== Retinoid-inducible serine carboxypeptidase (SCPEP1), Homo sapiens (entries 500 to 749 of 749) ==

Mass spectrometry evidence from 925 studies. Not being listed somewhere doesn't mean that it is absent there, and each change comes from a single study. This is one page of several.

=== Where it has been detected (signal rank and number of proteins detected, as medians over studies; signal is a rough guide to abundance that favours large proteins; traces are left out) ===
cerebral cortex; no. 3700 of 6200 (2 studies, 3700 to 3800)
iPSC-derived cardiac cells; no. 4000 of 6800 (1 study)
Ewing sarcoma cells; no. 4100 of 7300 (1 study)
HPNE cells; no. 3400 of 4900 (1 study)
KCNR cells; no. 4500 of 8700 (1 study)
RKO cells; no. 4100 of 7100 (4 studies, 2100 to 5100)
KG-1 cells; no. 3800 of 6000 (1 study)
AGS cells; no. 4000 of 6500 (2 studies, 2800 to 5100)
D283 Med cells; no. 4800 of 9600 (1 study)
PSN1 cells; no. 4600 of 8900 (1 study)
SNU-C5 cells; no. 4400 of 8000 (1 study)
SK-BR-3 cells; no. 3700 of 5600 (1 study)
KM12SM cells; no. 4100 of 6700 (1 study)
bronchial epithelial cells (Homo sapiens with Severe acute respiratory syndrome-related coronavirus); no. 3700 of 5400 (1 study)
colorectal cancer organoids; no. 4000 of 6400 (1 study)
CD4+ T cells; no. 4400 of 7700 (2 studies, 3600 to 5200)
hTERT RPE-1 cells; no. 4400 of 7800 (2 studies, 4400 to 4500)
interventricular septum; no. 3700 of 5400 (1 study)
medulloblastoma; no. 4400 of 7700 (2 studies, 3400 to 5500)
Hep3B2.1-7 cells; no. 4200 of 6600 (1 study)
HCCLM3 cells; no. 3900 of 5800 (1 study)
LX-2 cells; no. 4500 of 7300 (2 studies, 4100 to 4800)
prefrontal cortex; no. 4800 of 8500 (1 study)
MelJuSo cells; no. 4300 of 6700 (1 study)
MIA PaCa-2 cells; no. 4300 of 6500 (4 studies, 4100 to 4600)
SKOV3-IP1 cells; no. 4200 of 6300 (1 study)
mammary xenograft tumor (Homo sapiens with Mus musculus); no. 4800 of 8100 (1 study)
LM2 cells; no. 4600 of 7400 (1 study)
colon goblet cells; no. 4400 of 6800 (1 study)
T-ALL cells; no. 4700 of 7500 (1 study)
SNU-423 cells; no. 4400 of 6600 (1 study)
exocrine pancreas; no. 4500 of 6700 (1 study)
endothelial colony forming cells; no. 5100 of 8300 (1 study)
liver sinusoidal endothelial cells; no. 4600 of 6800 (1 study)
iPSC-derived neurons; no. 4600 of 6600 (5 studies, 2900 to 5100)
KBM-7 cells; no. 4900 of 7500 (1 study)
KM12C cells; no. 4600 of 6800 (1 study)
pancreatic islets; no. 4800 of 6900 (1 study)
SU.86.86 cells; no. 5400 of 7900 (1 study)
SW1463 cells; no. 5600 of 8600 (1 study)
medulloblastoma tumor; no. 5600 of 8300 (1 study)
1321N1 cells; no. 7000 of 11000 (1 study)

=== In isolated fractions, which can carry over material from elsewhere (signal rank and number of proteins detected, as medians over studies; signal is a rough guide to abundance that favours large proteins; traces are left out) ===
HEK293T cells, lysosomes; no. 28 of 2700 (1 study)
A549 cells, late endosomes (Homo sapiens with Influenza A virus); no. 200 of 7200 (1 study)
HBEC34-KT cells, culture medium; no. 230 of 5000 (1 study)
urine, extracellular vesicles; no. 210 of 2200 (4 studies, 130 to 500)
K562 cells, lysosomes; no. 300 of 3700 (1 study)
metastatic melanoma tissue, extracellular vesicles; no. 460 of 6000 (1 study)
IMR-90 cells, lysosomes; no. 210 of 1300 (1 study)
HEK293F cells, microsomes; no. 420 of 3500 (1 study)
seminal plasma, extracellular vesicles; no. 200 of 720 (1 study)
PC-3 cells, extracellular vesicles; no. 450 of 3600 (1 study)
A549 cells, early endosomes (Homo sapiens with Influenza A virus); no. 720 of 7400 (1 study)
P493-6 cells, membranes; no. 440 of 2700 (1 study)
nasal epithelial cells, mucus; no. 600 of 4000 (1 study)
HEK293T cells, mitochondria; no. 520 of 2800 (1 study)
bronchial epithelial cells, mucus; no. 670 of 4000 (1 study)
SK-N-BE(2)-C cells, plasma membrane; no. 760 of 4900 (1 study)
LNCaP cells, extracellular vesicles; no. 680 of 3800 (1 study)
SHEP21N cells, membranes; no. 660 of 3200 (1 study)
K562 cells, lysosomal insoluble fraction; no. 710 of 3600 (1 study)
colorectal cancer organoids, culture medium; no. 740 of 3700 (1 study)
SH-SY5Y cells, plasma membrane; no. 820 of 4600 (1 study)
NGP cells, plasma membrane; no. 900 of 5500 (1 study)
KM12L4a cells, culture medium; no. 650 of 2700 (1 study)
NBL-S cells, plasma membrane; no. 1000 of 4800 (1 study)
BEAS-2B cells, cytoplasm; no. 930 of 3800 (1 study)
engineered vascular tissue, soluble extract; no. 1400 of 8100 (1 study)
HCT116 cells, membranes; no. 940 of 3800 (1 study)
IMR-5 cells, plasma membrane; no. 1100 of 4500 (1 study)
HEK293 cells, mitochondria; no. 1200 of 5100 (2 studies, 900 to 1400)
PC-3 cells, membranes; no. 1100 of 4600 (1 study)
fibroblasts, organelles; no. 1500 of 6700 (1 study)
fibroblasts, organelles (Homo sapiens with Murine respirovirus); no. 1600 of 6700 (1 study)
HEK293F cells, cytoplasm; no. 1500 of 5700 (1 study)
engineered vascular tissue, ECM-enriched extract (guanidine); no. 2300 of 7800 (1 study)

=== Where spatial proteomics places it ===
lysosome (UniProt gives secreted); U2OS cells, Flp-In 293 cells, MRC-5 cells, fibroblasts, HFFF2 cells, liver, HEK293 cells, SGBS adipocytes, SGBS preadipocytes, iNeurons, CFBE41o- cells, A549 cells

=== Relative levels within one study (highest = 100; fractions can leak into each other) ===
autonomic ganglia cancer cell lines 100, upper aerodigestive tract cancer cell lines 95, skin cancer cell lines 94, central nervous system cancer cell lines 93, down to large intestine cancer cell lines 44
HCC1569 cells 100, HCC70 cells 76, HCC1954 cells 66, HCC1187 cells 60, down to BT-549 cells 29
HCC38 cells 100, MDA-MB-157 cells 79, BT-20 cells 61, HCC1143 cells 47, down to CAL-51 cells 26
HCC1937 cells 100, HCC2157 cells 48, MDA-MB-453 cells 47, HCC1599 cells 43, down to BT-549 cells 23
Kupffer cells 100, hepatocytes 12, hepatic stellate cells 8, liver sinusoidal endothelial cells 3
induced pluripotent stem cells 100, RKO cells 78, HT-29 cells 34
embryoid bodies 100, foreskin fibroblasts 51, embryonic stem cells 46
MOLM-13 cells 100, MM1 cells 100, PL-21 cells 85, OCI-AML3 cells 74, down to KG-1 cells 11
SK-MEL-3 cells 100, G-361 cells 42, SH-4 cells 32, SK-MEL-1 cells 25, down to A375 cells 16
Kasumi-10 cells 100, MHH-CALL-2 cells 56, TMD5 cells 50, SEM cells 44, down to PEER cells 12
TT cells 100, KYSE-270 cells 36, SU.86.86 cells 11, COR-L24 cells 9
stromal vascular fraction 100, white adipose tissue 42
HEK293T cells 100, HCT116 cells 62, U2OS cells 54, RPE1 cells 44
PLC/PRF/5 cells 100, SNU-387 cells 63, HepG2 cells 41, SNU-182 cells 39, down to Hep3B cells 9
A431 cells 100, LPS141 cells 59, SK-MEL-2 cells 53, Jurkat cells 45, down to K562 cells 8
PANC-1 cells 100, MIA PaCa-2 cells 39, HPAC cells 38, AsPC-1 cells 23, down to Panc 10.05 cells 5
GIN8 cells 100, GIN28 cells 39, GIN31 cells 36, astrocytes 30
GIN8 cells membranes 100, GIN31 cells membranes 47, GIN28 cells membranes 41, astrocytes membranes 20
CaOV3 cells 100, NIH:OVCAR-3 cells 56, A2780 cells 28, IGROV1 cells 27, down to KURAMOCHI cells 21
fractions of neural stem cells: cytosol 100, whole 83, nucleus 35
NOMO-1 cells 100, MOLM-16 cells 31, K562 cells 12
fractions of HEK293T cells: REEP5-positive ER membrane vesicles 100, microsomes 48, whole 34
fractions of MDA-MB-231 cells: large extracellular vesicles 100, small extracellular vesicles 47, blebbisomes 42, motile vesicles 41

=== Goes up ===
6 Gy irradiation (48 h) vs untreated, in PBRM1 knockout cells, in human 1BR3-hTERT immortalized fibroblasts: 1.7× (n=2)
gefitinib (48 h) vs untreated, both with control siRNA, in human A431 epidermoid carcinoma cells: 1.5× (n=3)
dexamethasone (1 µM, 48 h) vs untreated, in human A549 lung adenocarcinoma cells: 1.9× (n=4)
osteogenic induction for 14 days vs growth medium (day 0), mock control cells, in human ASC/TERT1 adipose-derived mesenchymal stem cells carrying an empty vector: 1.7× (n=3)
osteogenic induction for 14 days vs growth medium (day 0), control shRNA cells, in human ASC/TERT1 adipose-derived mesenchymal stem cells carrying a control shRNA vector: 1.8× (n=3)
adipogenic differentiation (14 days) vs undifferentiated, in human bone marrow-derived mesenchymal stromal cells expanded in culture: 1.8× (n=5)
20 µM E2 vs untreated, in human BT474 breast cancer cells: 1.8× (n=4)
hESC-macrophage engraftment vs no macrophages, day 3, in engineered cardiac microtissues from human embryonic stem cell-derived cardiomyocytes and fibroblasts: 1.8× (n=7)
covalent PIN1 inhibitor CL41 vs DMSO, in cultured human cells: 1.5× (n=2)
covalent PIN1 inhibitor CL71 vs DMSO, in cultured human cells: 1.4× (n=2)
embryoid body differentiation vs undifferentiated stem cells, in embryoid bodies differentiated from human HS980 embryonic stem cells vs human HS980 embryonic stem cells: 2.1× (n=3)
Barrett's esophagus vs normal esophagus, in esophageal biopsies from humans: 2.3× (n=5)
cerebral amyloid angiopathy vs non-demented controls (Braak 0-3), in frontal cortex tissue homogenates from human donors: 1.5× (n=5)
5 µM FRB56 vs untreated, in patient-derived GNS166 glioma stem cells cultured as adherent neural stem cell cultures: 1.5× (n=4)
SDHA knockout vs control, in human HEK293 cells: 1.8× (n=3)
ATPAF1, ATPAF2 and FMC1 triple knockout vs wild type, in mitoplasts from human HEK293 cells: 1.8× (n=2)
chronic heat stress 39 °C for 4 days vs 37 °C, wild type, in human HEK293T cells: 1.5× (n=3)
chronic heat stress 39 °C for 4 days vs 37 °C, Hsp90β knockout, in human HEK293T cells: 1.7× (n=3)
MG132 vs DMSO in cysteine-free medium, in human HEK293T cells: quantified only in MG132 cys-free (n=4)
14 days on 3D PDMS scaffolds vs day 0, in CD34-positive hematopoietic stem cells from mobilized peripheral blood of healthy donors, expanded in vitro: 1.9× (n=4)
PSTK knockout vs wild type, both treated with BSO, in human HT-1080 cells: 1.9× (n=5)
PHD2 and GSTP1 double knockout vs control, in human HT29 colorectal cancer cells: 1.8× (n=3)
ADAM15 siRNA knockdown vs non-targeting control siRNA, in serum-free conditioned medium of human HTB94 chondrosarcoma cells: 1.5× (n=3)
ionizing radiation-induced senescence vs proliferating cells, in human hTERT RPE-1 retinal pigment epithelial cells: 2.9× (n=4)
Inflachromene (5 days) vs untreated, in proliferative early-passage human IMR90 lung fibroblasts: 2.2× (n=3)
day 2 vs day 0 of neuronal differentiation, in H9 human embryonic stem cells differentiating into induced neurons by NGN2 induction: 1.5× (n=2)
day 4 vs day 0 of neuronal differentiation, in H9 human embryonic stem cells differentiating into induced neurons by NGN2 induction: 1.5× (n=2)
day 40 neurons vs undifferentiated iPSCs, in human iPSC-derived NGN2-induced glial-free excitatory neurons (igNeurons) differentiated from iPSCs: 11× (n=3)
differentiation day 1 (24 h) vs proliferating myoblasts (day -1), in immortalized human KM155C25 skeletal muscle satellite cells: 1.3× (n=3)
severe alcohol-related hepatitis vs healthy liver, in RIPA-soluble protein fraction of human liver tissue: quantified only in Alcoholic hepatitis (n=11)
LNCaP prostate cancer cells vs benign RWPE-1 cells, both in MEM, in human LNCaP prostate cancer cells vs human RWPE-1 benign prostate epithelial cells: 1.8× (n=3)
CL1-5 cell line vs CL1-0 cell line, in membrane proteins from human lung adenocarcinoma cell lines: 2.7× (n=3)
M1 macrophages vs monocytes, in monocyte-derived myeloid cells from healthy human blood donors vs monocytes from healthy human blood donors: 2.7× (n=3)
co-culture with neural progenitor cells vs spheroids alone, in human MCF-7 breast cancer cells FACS-sorted from 3D spheroids: 1.5× (n=4)
STARD7 shRNA knockdown vs control shRNA, in human MCF7 breast cancer cells: 1.6× (n=3)
tamoxifen-resistant (TAMR) vs parental, both serum-starved and unstimulated, in human MCF7 breast cancer cells: 1.8× (n=3)
tamoxifen-resistant (TAMR) cells with 4-hydroxytamoxifen vs parental cells in normal medium, in human MCF7 breast cancer cells: 2.1× (n=3)
palbociclib (7 days) vs DMSO, in serum-containing medium, in human MDA-MB-231 breast cancer cells: 1.5× (n=2)
palbociclib (7 days) vs DMSO, serum-free medium for the last 24 h, in human MDA-MB-231 breast cancer cells: 1.6× (n=3)
CAF-induced MDSC vs immature dendritic cells, in monocyte-derived myeloid cells from healthy human blood donors: 2.1× (n=3)
doxycycline-induced CDS2 knockout vs DMSO vehicle, in human OMM2.5 uveal melanoma cells expressing Cas9 with a doxycycline-inducible CDS2 sgRNA: 1.6× (n=3)
sotorasib (3 days) vs DMSO, in human pancreatic ductal adenocarcinoma cells: 1.5× (n=3)
sotorasib (5 days) vs DMSO, in human pancreatic ductal adenocarcinoma cells: 1.8× (n=3)
day 59 duct-like organoids vs day 13 pancreatic progenitors, in pancreatic cells differentiated in vitro from human embryonic stem cell line HUES8: 1.9× (n=3)
500 nM brequinar (7 days) vs DMSO, in human PaTu-8902 pancreatic cancer cells: 1.4× (n=3)
5 uM brequinar (7 days) vs DMSO, in human PaTu-8902 pancreatic cancer cells: 1.4× (n=3)
5 uM brequinar (24 h) vs DMSO, in human PaTu-8988T pancreatic cancer cells: 1.4× (n=3)
palbociclib 6 days vs 2 days, in human RPE1 cells arrested in G1 with palbociclib: 1.3× (n=3)
retinoic acid in 10% FBS for 6 days vs undifferentiated, in human SH-SY5Y neuroblastoma cells: 2.1× (n=3)
retinoic acid then retinoic acid plus TPA in 10% FBS for 6 days vs undifferentiated, in human SH-SY5Y neuroblastoma cells: 1.8× (n=3)
retinoic acid in 3% FBS for 6 days vs undifferentiated, in human SH-SY5Y neuroblastoma cells: 1.9× (n=3)
abrocitinib 4 weeks vs before treatment, lesional skin, in skin tape strips from adults with moderate-to-severe atopic dermatitis, abrocitinib arm: 4.2× (n=11)
early-onset Alzheimer's disease vs age-matched cognitively unimpaired younger controls, in post-mortem middle temporal lobe grey matter from human donors: 1.7× (n=11)
PMA-differentiated M0 macrophages vs undifferentiated THP-1 monocytes, in PMA-differentiated human THP-1 macrophages vs human THP-1 cells: 2.8× (n=3)
Nutlin-3a (24 h) vs DMSO, in parental cells, in human U2OS osteosarcoma cells: 1.6× (n=10)
Nutlin-3a (24 h) vs DMSO, in RFX7 knock-out cells, in human U2OS osteosarcoma cells: 1.6× (n=10)
IDN-6556 added to TNF plus Smac mimetic (3 h), in culture supernatant of human U937 cells: 4× (n=4)
prostratin vs untreated, in human U937 promonocytic cells: 1.4× (n=3)
TA shRNA knockdown vs no knockdown, both with doxycycline for 9 days, in human WaGa Merkel cell carcinoma cells: 2.7× (n=3)

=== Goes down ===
TGS1 knockdown vs control shRNA, in human acute myeloid leukaemia cells: 1.6× (n=3)
second-passage xenograft vs primary sample, in FACS-purified hCD45+ hCD33+ leukemic blasts from acute myeloid leukemia: 19× (n=5)
EBV infection (2 days) vs uninfected, in primary B cells isolated from human peripheral blood and cultured: 1.6× (n=3)
BT-549 triple-negative breast cancer cells vs non-tumorigenic MCF-10A cells, in human BT-549 breast cancer cells vs human MCF-10A breast epithelial cells: 8.6× (n=9)
primary colorectal carcinoma vs normal adjacent mucosa, in colon tissue of patients with metastatic colorectal cancer: 1.8× (n=4)
1% O2 vs 20% O2 for 7 days, in primary human coronary artery endothelial cells cultured for 7 days: 1.7× (n=5)
cortical organoids (IDMA medium) vs undifferentiated iPSCs, in 10-week cortical organoids differentiated from human induced pluripotent stem cells vs human induced pluripotent stem cells (UCLiOO017-A-1 line): quantified only in iPSC (n=3)
invasive carcinoma vs FOXJ1-negative epithelium, in laser-microdissected epithelial cells from human fallopian tube lesions and high-grade serous carcinoma: 1.6× (n=6)
TSPAN2 overexpression vs CD63 overexpression, in extracellular vesicles from human HEK-293T cells: 2× (n=3)
DMAC1 knockout vs wild type, in human HEK293T cells: 1.7× (n=3)
LYSET knockout vs wild type, in lysosomes purified from human HEK293T cells: 14× (n=3)
MARCHF6 knockout vs non-targeting control, in human HEK293T cells: 1.3× (n=3)
Torin2 (24 h) vs DMSO, in human HMC3 microglial cells: 2× (n=3)
dengue virus 2 infection vs mock, in empty-vector control cells, in human Huh7.5 hepatoma cells transduced with lentivirus: 3.4× (n=5)
Ngn2-induced neurons (18 days) vs hiPSCs, in human hiPSC-derived Ngn2-induced neurons vs human hiPSCs: 2.2× (n=2)
iPSC 201B7 vs parental dermal fibroblasts, in human induced pluripotent stem cells 201B7 vs human dermal fibroblasts HDF1388 in culture: 1.7× (n=3)
iPSC-derived endothelial cells (day 21) vs undifferentiated iPSCs, in human iPSC-derived endothelial cells vs human induced pluripotent stem cells: 4.4× (n=3)
day 17 of differentiation vs day 0, in human induced pluripotent stem cells differentiated into keratinocytes in culture: 1.8× (n=5)
day 14 of neuronal differentiation vs undifferentiated iPSCs, in human KOLF2.1J iPSCs differentiated into neurons in culture: 1.7× (n=5)
day 21 of neuronal differentiation vs undifferentiated iPSCs, in human KOLF2.1J iPSCs differentiated into neurons in culture: 3.5× (n=5)
HSV-1 (MOI 0.1, 5 days) vs mock infection, in human iPSC-derived (KOLF2.1J) neurons differentiated for 21 days: 1.5× (n=3)
HSV-1 (MOI 1, 5 days) vs mock infection, in human iPSC-derived (KOLF2.1J) neurons differentiated for 21 days: 1.5× (n=3)
day 13 of differentiation vs day 0 iPSCs, in human Ff-I01 iPSCs differentiated into hepatocyte-like cells in 2D culture: 1.4× (n=3)
day 17 of differentiation vs day 0 iPSCs, in human Ff-I01 iPSCs differentiated into hepatocyte-like cells in 2D culture: 3.4× (n=2)
day 21 of differentiation vs day 0 iPSCs, in human Ff-I01 iPSCs differentiated into hepatocyte-like cells in 2D culture: 6.6× (n=3)
chronic BRAF-inhibitor resistant vs parental, both DMSO-treated, in human K029A melanoma cells: 2.6× (n=3)
ATP6V1E1 knockdown vs non-targeting control, in lysosomes isolated by Lyso-IP from human K562 CRISPRi cells (total lysosomal extract): 3.7× (n=3)
chromophobe renal cell carcinoma tumour vs adjacent healthy kidney tissue, in adjacent non-tumour kidney tissue from patients with chromophobe renal cell carcinoma: 1.9× (n=10)
stimulation (anti-CD3/CD28, IL-12, IL-18, 18 h) vs IL-2 only, in IL-2 expanded human MAIT cells isolated from blood and cultured: 3.3× (n=4)
ruxolitinib vs untreated, both in hypoxia (1% O2), in mitochondria isolated from human MCF-7 cells: 1.9×
PLXNB2 siRNA knockdown vs control siRNA, both as clusters, in human MDA-MB-231 breast cancer cells: 2.6× (n=3)
MDA-MB-231 triple-negative breast cancer cells vs non-tumorigenic MCF-10A cells, in human MDA-MB-231 breast cancer cells vs human MCF-10A breast epithelial cells: 12× (n=9)
differentiation time point 10 vs time point 1, in human iPSC-derived patterned motor neurons: 3.8× (n=2)
ONECUT2 induction with doxycycline vs uninduced, in human NCI-H510 small cell lung cancer cells with doxycycline-inducible ONECUT2: 1.6× (n=4)
EZH2 inhibitor vs DMSO, in human OCI-Ly18 diffuse large B cell lymphoma cells: 1.8× (n=4)
JWJ-01-306 (3 days) vs DMSO, in human pancreatic ductal adenocarcinoma cells: 2.5× (n=3)
sotorasib plus JWJ-01-306 vs sotorasib alone (3 days), in human pancreatic ductal adenocarcinoma cells: 2.5× (n=3)
JWJ-01-306 (5 days) vs DMSO, in human pancreatic ductal adenocarcinoma cells: 2.4× (n=3)
sotorasib plus JWJ-01-306 vs sotorasib alone (5 days), in human pancreatic ductal adenocarcinoma cells: 3.2× (n=3)
long-term zinc treatment vs untreated, in human PC-3 prostate cancer cells: 2× (n=3)
signet ring carcinoma cells vs non-cancerous epithelial cells, in laser-microdissected cells from formalin-fixed prostate tissue of a patient with signet ring cell carcinoma: 6.6× (n=3)
day 8 vs day 0 of neuronal induction, 3D culture, in human ReNcell neural stem cells differentiated into neurons: 2× (n=2)
day 18 vs day 0 of neuronal induction, 3D culture, in human ReNcell neural stem cells differentiated into neurons: 1.9× (n=2)
12 h after enzymatic dissociation vs undissociated monolayer, in human induced pluripotent stem cell-derived retinal pigment epithelium monolayers: 1.5× (n=3)
48 h after enzymatic dissociation vs undissociated monolayer, in human induced pluripotent stem cell-derived retinal pigment epithelium monolayers: 2× (n=3)
enlarged cells vs contact-inhibited cells, both in palbociclib for 6 days, in human RPE1 cells arrested in G1 with palbociclib: 1.4× (n=3)
Japanese encephalitis virus infection vs mock, in human SK-N-SH neuroblastoma cells: 1.8× (n=3)
West Nile virus infection vs mock, in human SK-N-SH neuroblastoma cells: 2× (n=3)
periprosthetic joint infection vs non-infectious arthroplasty failure, in sonicate fluid from arthroplasty components removed at revision surgery from people: 1.8× (n=24)
Semliki Forest virus infection vs mock, in human THP-1 cells: 1.8× (n=4)
MVA infection (12 h) vs mock-infected (12 h), in PMA-differentiated human THP-1 macrophages: 1.4× (n=2)
chloroquine vs untreated, in small extracellular vesicles from human triple-negative breast cancer cells: 1.7× (n=3)
chloroquine vs untreated, both in MAP1LC3B knockout, in small extracellular vesicles from human triple-negative breast cancer cells: 1.5× (n=2)
CPSF6 knockdown vs non-silencing control, both at 39 °C, in human U-2 OS osteosarcoma cells: 1.5× (n=4)
TNF plus Smac mimetic plus IDN-6556 (7 h) vs untreated, in culture supernatant of human U937 cells: 2.8× (n=4)
DON plus prostratin vs untreated, in human U937 promonocytic cells: 1.3× (n=3)
CKD stage 5 vs healthy controls, in urine of adult people: 12× (n=6)
CKD stage 5 vs CKD stage 1, in urine of adult people: 8.1× (n=9)

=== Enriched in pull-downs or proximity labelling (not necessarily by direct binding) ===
HA-calnexin pull-down vs HA tag alone, mock-infected, in anti-HA pull-downs from human A549 cells constitutively expressing HA-tagged proteins: quantified only in CNX mock (n=4)
V5-MX2 pull-down vs V5-EGFP pull-down, both after IFNα, in anti-V5 pull-downs from human A549 cells expressing doxycycline-induced V5-tagged proteins: quantified only in MX2 IFN (n=3)
RP11-433J24.5 microprotein pull-down vs FLAG control, in anti-FLAG pull-downs from human cells expressing FLAG-tagged constructs: quantified only in RP11-433J24.5 bait (n=3)
IL-23alpha co-IP vs empty vector, both UV-irradiated, in co-immunoprecipitates from transfected human cells: quantified only in IL-23alpha wt UV (n=3)
AGT-Mi-expressing cells vs untransfected cells, anti-AGT pull-down, in anti-AGT immunoprecipitates from human HEK293 cells: 2.3× (n=3)
TMEM192-3xHA vs TMEM192-2xFLAG IP, in parental cells, in lysosome immunoprecipitations from human 293T cells expressing tagged TMEM192: quantified only in PAR HA LysoIP (n=4)
EMC1-myc (Bpa variants) pull-down vs empty vector control, in anti-myc pull-downs from human HEK293T cells: 4.5× (n=4)
N3pSof probe (100 µM) vs DMSO, in probe-labelled protein enrichments from human HEK293T cells: 3.8× (n=4)
N3pSof probe (200 µM) vs DMSO, in probe-labelled protein enrichments from human HEK293T cells: 5.5× (n=4)
proN6pA probe (100 µM) vs DMSO, in probe-labelled protein enrichments from human HEK293T cells: 24× (n=4)
3D spheres enriched for cancer stem cells vs adherent 2D culture, in primary high-grade serous ovarian cancer cells derived from patient ascites and cultured ex vivo: 2.5× (n=10)

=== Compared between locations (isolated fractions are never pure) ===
late vs early endosomes, infected without amphotericin B, in Homo sapiens A549 cells: 5.6× higher (n=3)
immune-enriched vs tumor-enriched cellular neighborhood, in archival FFPE triple-negative breast cancer tissue, laser-microdissected cellular neighborhoods: 2.8× higher (n=4)
nucleus vs cytosol, resting cells, in Homo sapiens CD4+ T cells: 2.2× lower (n=3)
membrane/organelle fraction vs cytosol, resting cells, in Homo sapiens CD4+ T cells: 1.9× lower (n=3)
isolated cerebral vessels vs bulk cortical tissue, in cortical brain tissue of healthy adult humans: 2.3× higher (n=4)
FOXJ1-positive vs FOXJ1-negative epithelium, in laser-microdissected epithelial cells from human fallopian tube lesions and high-grade serous carcinoma: 2.1× higher (n=25)
fibroblasts vs iPSCs, in Homo sapiens: 1.5× higher (n=3)
immortalized HCMEC/D3 cells vs primary HBMVEC, in Homo sapiens: 1.8× lower (n=3)
nuclear fraction vs cytoplasmic fraction, in Homo sapiens HEK293F cells: quantified only in cytoplasm input (n=4)
HLE cells vs PH5CH hepatocytes, in Homo sapiens: 1.7× lower (n=3)
HT-29 cells vs iPSCs, in Homo sapiens: 2.7× lower (n=3)
HUVECs vs iPSCs, in Homo sapiens: 6.9× lower (n=3)
neurites vs somata, wild-type ZNF804A, in Homo sapiens iPSC-derived cortical neurons: 2× lower (n=5)
KURAMOCHI vs NIHOVCAR3 cells, in Homo sapiens: 2.7× lower (n=6)
KURAMOCHI vs CAOV3 cells, in Homo sapiens: 4.8× lower (n=6)
monocytes vs CD8+ T cells, in Homo sapiens: 2.7× higher (n=4)
nucleus vs whole cell input, in human neural stem cells: 2.1× lower (n=4)
nucleus vs cytosol, in human neural stem cells: 2.5× lower (n=4)
PC3 vs 22RV1 cells, both vehicle controls in full medium, in Homo sapiens: 2× lower (n=2)
fibroblast-like synoviocytes vs mesenchymal stromal cells, in Homo sapiens: 2.6× higher (n=5)
whole adipose tissue vs stromal vascular fraction, in Homo sapiens: 2.3× lower (n=7)